== Collagen alpha-2(I) chain (COL1A2) in Bos taurus ==

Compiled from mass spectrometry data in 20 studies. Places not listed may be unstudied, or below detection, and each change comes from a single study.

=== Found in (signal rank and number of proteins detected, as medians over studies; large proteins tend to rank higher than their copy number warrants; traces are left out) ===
foodcrust — #3 of 230 (1 study)
long bone — #2 of 90 (1 study)
granulosa cells — #110 of 4100 (1 study)
endometrial epithelial cells — #120 of 1700 (1 study)
anterior pituitary — #390 of 3800 (1 study)
blood serum — #130 of 400 (1 study)
rumen epithelium — #380 of 3000 (1 study)
testis — #500 of 4400 (1 study)
longissimus thoracis muscle — #190 of 600 (1 study)
milk (Bos mutus with Bos taurus) — #210 of 410 (1 study)
arcuate nucleus — #730 of 4300 (1 study)
myoblasts — #810 of 4800 (1 study)
skeletal muscle — #570 of 940 (1 study)
corpus luteum — #770 of 1700 (1 study)
soft palate epithelial cells (Bos taurus with Foot-and-mouth disease virus) — #1100 of 2400 (1 study)

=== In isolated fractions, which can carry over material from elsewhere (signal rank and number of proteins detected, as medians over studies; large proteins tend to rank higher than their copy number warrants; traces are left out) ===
ovarian medulla, decellularized extracellular matrix — #2 of 2200 (1 study)
endometrium, decellularized extracellular matrix — #2 of 1900 (1 study)
ovarian cortex, decellularized extracellular matrix — #2 of 1900 (1 study)
bone, guanidine HCl extract — #2 of 620 (1 study)
oviduct, decellularized extracellular matrix — #4 of 2500 (1 study)
bone, hydroxylamine extract — #2 of 410 (1 study)
bone, hydroxylamine extract of residue — #2 of 290 (1 study)
fetal bovine serum, small extracellular vesicles — #85 of 800 (1 study)
blood serum, filter-retained particles — #150 of 1100 (1 study)
uterine fluid, extracellular vesicles — #520 of 2100 (1 study)

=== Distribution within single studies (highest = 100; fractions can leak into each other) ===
ovarian cortex decellularized extracellular matrix 100, ovarian medulla decellularized extracellular matrix 51, endometrium decellularized extracellular matrix 50, oviduct decellularized extracellular matrix 22

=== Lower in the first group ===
heat inactivation after EV depletion vs no heat inactivation [small extracellular vesicles isolated by ultracentrifugation from foetal bovine serum]: 2.6× (n=3)
heat inactivation after EV depletion vs heat inactivation before EV depletion [small extracellular vesicles isolated by ultracentrifugation from foetal bovine serum]: 3.6× (n=3)

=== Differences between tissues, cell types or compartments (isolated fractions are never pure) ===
endometrium vs oviduct [Bos taurus decellularized extracellular matrix]: 2.1× higher (n=10)